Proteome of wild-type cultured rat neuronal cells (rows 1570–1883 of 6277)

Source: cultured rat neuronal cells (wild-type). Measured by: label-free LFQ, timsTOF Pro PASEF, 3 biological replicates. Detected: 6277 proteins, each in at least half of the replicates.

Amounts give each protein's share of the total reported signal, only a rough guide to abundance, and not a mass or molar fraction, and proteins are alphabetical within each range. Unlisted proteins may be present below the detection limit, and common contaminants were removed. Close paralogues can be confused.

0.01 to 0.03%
  A0A0G2K3V4
  Abcf1 ATP-binding cassette sub-family F member 1
  Acot9 Acyl-CoA thioesterase 9
  Acox3 Peroxisomal acyl-coenzyme A oxidase 3
  Actr1b Beta-centractin
  Add3 Gamma-adducin
  Adh5 Alcohol dehydrogenase class-3
  Alad Delta-aminolevulinic acid dehydratase
  Aldh5a1 Succinate-semialdehyde dehydrogenase, mitochondrial
  Ankfy1 Rabankyrin-5
  Ankrd28 Ankyrin repeat domain 28
  Anxa1 Annexin A1
  Ap1s1
  Arl8b ADP-ribosylation factor-like protein 8B
  Armc1 Armadillo repeat-containing protein 1
  Armc10 Armadillo repeat-containing protein 10
  Atp5me ATP synthase F(0) complex subunit e, mitochondrial
  Atp6ap1 V-type proton ATPase subunit S1
  Atp6v1d V-type proton ATPase subunit D
  Atp6v1h V-type proton ATPase subunit H
  Atp7a Copper-transporting ATPase 1
  Aup1 Lipid droplet-regulating VLDL assembly factor AUP1
  Bag3
  Bckdhb 2-oxoisovalerate dehydrogenase subunit beta, mitochondrial
  Btf3l4 Transcription factor BTF3
  Ccnt1
  Cdk18 Cyclin-dependent kinase 18
  Ceacam1 Cell adhesion molecule CEACAM1
  Cfap20 Cilia- and flagella-associated protein 20
  Cisd2 CDGSH iron sulfur domain 2
  Cnrip1 CB1 cannabinoid receptor-interacting protein 1
  Cope Coatomer subunit epsilon
  Copg2 Coatomer subunit gamma-2
  Coro1b Coronin-1B
  Coro7 Coronin-7
  Crk Adapter molecule crk
  Ctbp1 C-terminal-binding protein 1
  Cyb5b Cytochrome b5 type B
  Ddx46 Probable ATP-dependent RNA helicase DDX46
  Dhfr Dihydrofolate reductase
  Dnajb1 DnaJ (Hsp40) homolog, subfamily B, member 1 (Predicted), isoform CRA_b
  Dnajc3 DnaJ homolog subfamily C member 3
  Dnm3 Dynamin-3
  Dsp Desmoplakin
  Eci2 Enoyl-CoA delta isomerase 2
  Eftud2 116 kDa U5 small nuclear ribonucleoprotein component
  Eif2b4 Translation initiation factor eIF2B subunit delta
  Eif3k Eukaryotic translation initiation factor 3 subunit K
  Enoph1 Enolase-phosphatase E1
  Ethe1
  Evi5l Ecotropic viral integration site 5-like
  F11r Junctional adhesion molecule A
  Fam169a Family with sequence similarity 169, member A
  Fam98a Protein FAM98A
  Fen1 Flap endonuclease 1
  Fitm2 Fat storage-inducing transmembrane protein 2
  Fkbp5
  Fkbp8 Peptidyl-prolyl cis-trans isomerase FKBP8
  Fntb Protein farnesyltransferase subunit beta
  Ggact Gamma-glutamylaminecyclotransferase
  Glipr2 GLI pathogenesis-related 2
  Gnb2 Guanine nucleotide-binding protein G(I)/G(S)/G(T) subunit beta-2
  Gnpat Dihydroxyacetone phosphate acyltransferase
  Gns N-acetylglucosamine-6-sulfatase
  Gopc Golgi-associated PDZ and coiled-coil motif-containing protein
  Gosr1 Golgi SNAP receptor complex member 1
  Gtf2e1 General transcription factor IIE subunit 1
  Hagh Hydroxyacylglutathione hydrolase, mitochondrial
  Hexb Beta-hexosaminidase subunit beta
  Hgs Hepatocyte growth factor-regulated tyrosine kinase substrate
  Hibadh 3-hydroxyisobutyrate dehydrogenase, mitochondrial
  Hnrnpc Heterogeneous nuclear ribonucleoprotein C
  Hsd17b11 Estradiol 17-beta-dehydrogenase 11
  Huwe1 HECT, UBA and WWE domain containing E3 ubiquitin protein ligase 1
  Ilk Scaffold protein ILK
  Irs2 Insulin receptor substrate 2
  Itfg1 T-cell immunomodulatory protein
  Kif11 Kinesin-like protein
  Kif1a Kinesin-like protein KIF1A
  Lrba Lipopolysaccharide-responsive and beige-like anchor protein
  Lypla1 Acyl-protein thioesterase 1
  Maged1 Melanoma-associated antigen D1
  Map1s Microtubule-associated protein 1S
  Map4k5 Mitogen-activated protein kinase kinase kinase kinase
  Mapk8ip2 C-Jun-amino-terminal kinase-interacting protein 2
  Mcm3 DNA helicase
  Memo1 Protein MEMO1
  Mfsd12 Major facilitator superfamily domain-containing protein 12
  Mpst 3-mercaptopyruvate sulfurtransferase
  Mrpl46 Large ribosomal subunit protein mL46
  Mrps7 Small ribosomal subunit protein uS7m
  Mt-nd4 NADH-ubiquinone oxidoreductase chain 4
  Mtcl3 MTCL family member 3
  Napg Gamma-soluble NSF attachment protein
  Ncln BOS complex subunit NCLN
  Ndufa11 NADH dehydrogenase [ubiquinone] 1 alpha subcomplex subunit 11
  Ndufa6 NADH dehydrogenase [ubiquinone] 1 alpha subcomplex subunit 6
  Ndufa7 NADH dehydrogenase [ubiquinone] 1 alpha subcomplex subunit 7
  Ndufb4 NADH dehydrogenase [ubiquinone] 1 beta subcomplex subunit 4
  Ndufb7 NADH dehydrogenase [ubiquinone] 1 beta subcomplex subunit 7
  Ndufc2 NADH dehydrogenase [ubiquinone] 1 subunit C2
  Ndufv2 NADH dehydrogenase [ubiquinone] flavoprotein 2, mitochondrial
  Nfs1 Cysteine desulfurase
  Nherf1 Na(+)/H(+) exchange regulatory cofactor NHE-RF1
  Nomo1 Nodal modulator 1
  Nrn1 Neuritin
  Nsun2 tRNA (cytosine(34)-C(5))-methyltransferase
  Nup62 Nuclear pore glycoprotein p62
  Nup93 Nuclear pore complex protein Nup93
  Opa1 Dynamin-like GTPase OPA1, mitochondrial
  Ostf1 Osteoclast-stimulating factor 1
  Otub2 ubiquitinyl hydrolase 1
  Pacsin2 Protein kinase C and casein kinase substrate in neurons 2 protein
  Palm Paralemmin-1
  Pcbp4
  Pcdhga2
  Pcyt2 Ethanolamine-phosphate cytidylyltransferase
  Pdcd4 Programmed cell death protein 4
  Pex11b Peroxisomal biogenesis factor 11 beta
  Pex3 Peroxisomal biogenesis factor 3
  Pgls 6-phosphogluconolactonase
  Plaa Phospholipase A-2-activating protein
  Plcb4 1-phosphatidylinositol 4,5-bisphosphate phosphodiesterase beta-4
  Pld3 5'-3' exonuclease PLD3
  Pon2 Serum paraoxonase/arylesterase 2
  Ppef2 Serine/threonine-protein phosphatase
  Ppil1 Peptidyl-prolyl cis-trans isomerase
  Ppt1 Palmitoyl-protein thioesterase 1
  Prmt5 Protein arginine N-methyltransferase 5
  Prpsap1 Phosphoribosyl pyrophosphate synthase-associated protein 1
  Psat1 Phosphoserine aminotransferase
  Pspc1 Paraspeckle component 1
  Ptgr3 15-oxoprostaglandin 13-reductase
  Ptp4a1/Ptp4a2 Protein tyrosine phosphatase type IVA 1
  Rab33a small monomeric GTPase
  Rab8b Ras-related protein Rab-8B
  Rap1gds1 Rap1 GTPase-GDP dissociation stimulator 1
  Rela Transcription factor p65
  Rfx5 Regulatory factor X5
  Rwdd1 RWD domain-containing protein 1
  Sh3glb2 Endophilin-B2
  Slirp SRA stem-loop-interacting RNA-binding protein, mitochondrial
  Spag7 Sperm-associated antigen 7
  Spcs1 Signal peptidase complex subunit 1
  Srrm1 Serine/arginine repetitive matrix protein 1
  Stam Signal transducing adaptor molecule
  Stmn3 Stathmin-3
  Stoml2 Stomatin-like protein 2, mitochondrial
  Syn1 Synapsin-1
  Synj1 Synaptojanin-1
  Syvn1 RING-type E3 ubiquitin transferase
  Szt2 SZT2 subunit of KICSTOR complex
  Taf5l1 TAF5-like RNA polymerase II p300/CBP-associated factor-associated factor 65 kDa subunit 5L
  Tapbp TAP binding protein
  Tbc1d15 TBC1 domain family, member 15
  Tln2 Talin 2
  Tmco1 Calcium load-activated calcium channel
  Tmed3 Transmembrane emp24 domain-containing protein 3
  Tmem14c Transmembrane protein 14C
  Tollip Toll-interacting protein
  Tom1 Target of myb1 homolog (Chicken)
  Trmt61a tRNA (adenine(58)-N(1))-methyltransferase catalytic subunit TRMT61A
  Ttc17 Tetratricopeptide repeat protein 17
  Ube2o Ubiquitin-conjugating enzyme E2O
  Ube3c Ubiquitin-protein ligase E3C
  Ublcp1 Ubiquitin-like domain-containing CTD phosphatase 1
  Uchl3 Ubiquitin carboxyl-terminal hydrolase isozyme L3
  Usp7 Ubiquitin carboxyl-terminal hydrolase
  Vac14 Protein VAC14 homolog
  Vamp7 Vesicle-associated membrane protein 7
  Vta1 Vesicle trafficking 1
  Xrcc5 X-ray repair cross-complementing protein 5
  Xrcc6 X-ray repair cross-complementing protein 6
  Ybx3 Y-box-binding protein 3
  Ythdf1 YTH domain-containing family protein
  Ythdf3 YTH domain-containing family protein

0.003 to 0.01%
  A0A0G2JZD1
  Aarsd1 Alanyl-tRNA editing protein Aarsd1
  Abraxas2 Abraxas 2, BRISC complex subunit
  Acads Short-chain specific acyl-CoA dehydrogenase, mitochondrial
  Acsl1 Long-chain-fatty-acid--CoA ligase 1
  Acsl3 Fatty acid CoA ligase Acsl3
  Ada Adenosine deaminase
  Akr7a2 Aflatoxin B1 aldehyde reductase member 2
  Ap3d1 AP-3 complex subunit delta-1
  Appl1 Adaptor protein, phosphotyrosine interacting with PH domain and leucine zipper 1
  Arl6ip5 PRA1 family protein 3
  Arpp19 cAMP-regulated phosphoprotein 19
  Atp6v0d1 V-type proton ATPase subunit
  Auh Methylglutaconyl-CoA hydratase, mitochondrial
  Bdh1 D-beta-hydroxybutyrate dehydrogenase, mitochondrial
  Camk2g Calcium/calmodulin-dependent protein kinase type II subunit gamma
  Ccdc25 Coiled-coil domain-containing protein 25
  Ccdc88a Coiled coil domain containing 88A
  Cdk5 Cyclin-dependent kinase 5
  Cers5 Lass5 protein
  Clgn Calmegin
  Cnpy3 Protein canopy homolog 3
  Coro1a Coronin-1A
  Cpsf6 Cleavage and polyadenylation specificity factor subunit 6
  Cpz Carboxypeptidase Z
  Csk Tyrosine-protein kinase CSK
  Csnk1a1 Casein kinase I isoform alpha
  Csnk1d Casein kinase I isoform delta
  Ctbp2 C-terminal-binding protein 2
  Ctnnb1 Catenin beta-1
  Cul4a Cullin-4A
  Dhx9 RNA helicase
  Dicer1 ribonuclease III
  Dis3 Exosome complex exonuclease RRP44
  Dnajc13 DnaJ heat shock protein family (Hsp40) member C13
  Dpm1 Dolichol-phosphate mannosyltransferase subunit 1
  Dpp9 dipeptidyl-peptidase IV
  Edc4 Enhancer of mRNA-decapping protein 4
  Eif2b2 Translation initiation factor eIF2B subunit beta
  Eif2b5 Translation initiation factor eIF2B subunit epsilon
  Elob Elongin-B
  Elovl1 Elongation of very long chain fatty acids protein
  Emc3 ER membrane protein complex subunit 3
  Emc7 Endoplasmic reticulum membrane protein complex subunit 7
  Eps15l1 Epidermal growth factor receptor substrate 15-like 1
  Exd2 Exonuclease 3'-5' domain-containing protein 2
  Fam114a2 Family with sequence similarity 114, member A2
  Fam50a Family with sequence similarity 50, member A
  Fndc3a Fibronectin type III domain containing 3a
  Ftl1 Ferritin light chain 1
  Fxr2 Fxr2 protein
  Galk2 N-acetylgalactosamine kinase
  Gbp2 Guanylate-binding protein 2
  Gna11 Guanine nucleotide-binding protein subunit alpha-11
  Grhpr Glyoxylate reductase/hydroxypyruvate reductase
  H1f10 H1.10 linker histone
  Hebp2 Heme-binding protein 2
  Hikeshi Protein Hikeshi
  Hpcal1 Hippocalcin-like protein 1
  Hspb8 Heat shock protein beta-8
  Itpr3 Inositol 1,4,5-trisphosphate-gated calcium channel ITPR3
  Jmjd6 Bifunctional arginine demethylase and lysyl-hydroxylase JMJD6
  Kif13b Kinesin-like protein
  Kif5c Kinesin heavy chain isoform 5C
  Kpna2 Importin subunit alpha
  Kyat1 Kynurenine--oxoglutarate transaminase 1
  Lamtor3 Ragulator complex protein LAMTOR3
  Larp7 La-related protein 7
  Lbr Delta(14)-sterol reductase LBR
  Lpcat2 Lysophosphatidylcholine acyltransferase 2
  Lrrc47 Leucine rich repeat containing 47
  Mcm6 DNA replication licensing factor MCM6
  Mtmr2 Phosphatidylinositol-3,5-bisphosphate 3-phosphatase MTMR2
  Nckap1 Nck-associated protein 1
  Ndrg3 Protein NDRG3
  Necap1 Adaptin ear-binding coat-associated protein 1
  Nelfb Negative elongation factor complex member B
  Nop58 Nucleolar protein 58
  Npepl1 Aminopeptidase-like 1
  P2ry12 P2Y purinoceptor 12
  Papss1 Bifunctional 3'-phosphoadenosine 5'-phosphosulfate synthase 1
  Pdcd5 Programmed cell death protein 5
  Pdhx Dihydrolipoamide acetyltransferase component of pyruvate dehydrogenase complex
  Pdk3
  Pdxdc1 Pyridoxal-dependent decarboxylase domain-containing protein 1
  Pelo Protein pelota homolog
  Pgrmc2 Membrane-associated progesterone receptor component 2
  Polr2e DNA-directed RNA polymerases I, II, and III subunit RPABC1
  Ppm1f Protein phosphatase 1F
  Ppp1r14b Protein phosphatase 1 regulatory subunit 14B
  Ppp2r5e Serine/threonine-protein phosphatase 2A 56 kDa regulatory subunit
  Ppp6r3 Protein phosphatase 6, regulatory subunit 3
  Prps2 Ribose-phosphate pyrophosphokinase 2
  Prune2 Protein prune homolog 2
  Psmd9 26S proteasome non-ATPase regulatory subunit 9
  Ptbp3 Polypyrimidine tract-binding protein 3
  Pycr1 Pyrroline-5-carboxylate reductase
  Pycr3 Pyrroline-5-carboxylate reductase 3
  Pym1 PYM homolog 1, exon junction complex associated factor
  Rab27a Ras-related protein Rab-27A
  Rrm1 Ribonucleoside-diphosphate reductase
  Rsu1 Ras suppressor protein 1
  Ryr3
  Sarm1 NAD(+) hydrolase SARM1
  Scaf8 SR-related and CTD-associated factor 8
  Sdf2l1 Stromal cell-derived factor 2-like 1
  Sec23b Protein transport protein SEC23
  Sel1l Protein sel-1 homolog 1
  Sephs1 Selenide, water dikinase 1
  Sf3a3 Splicing factor 3a, subunit 3
  Sf3b1 Splicing factor 3B subunit 1
  Sfr1 Swi5-dependent recombination DNA repair protein 1 homolog
  Sgsm3 Small G protein signaling modulator 3
  Skic3 SKI3 subunit of superkiller complex
  Smap1 Small ArfGAP 1
  Snrnp200 U5 small nuclear ribonucleoprotein 200 kDa helicase
  Snx7 RCG28719
  Spag9 C-Jun-amino-terminal kinase-interacting protein 4
  Spcs3 Signal peptidase complex subunit 3
  Srp9 Signal recognition particle 9 kDa protein
  Stx6 Syntaxin-6
  Suclg2 Succinyl-CoA ligase subunit beta
  Synj2bp Synaptojanin-2-binding protein
  Tbc1d10a TBC1 domain family, member 10a
  Tbl2
  Timm23 Mitochondrial import inner membrane translocase subunit Tim23
  Tmem38a Trimeric intracellular cation channel type A
  Tmem41b Transmembrane protein 41B
  Tmx2 Thioredoxin-related transmembrane protein 2
  Tra2b Transformer-2 protein homolog beta
  Tram1 Translocating chain-associated membrane protein 1
  Tsg101 Tumor susceptibility gene 101 protein
  Urod Uroporphyrinogen decarboxylase
  Vkorc1l1 Vitamin K epoxide reductase complex subunit 1-like protein 1
  Wdr12 Ribosome biogenesis protein WDR12
  Xpo5 Exportin-5
  Xrn2 5'-3' exoribonuclease
  Zbtb21 Zinc finger and BTB domain containing 21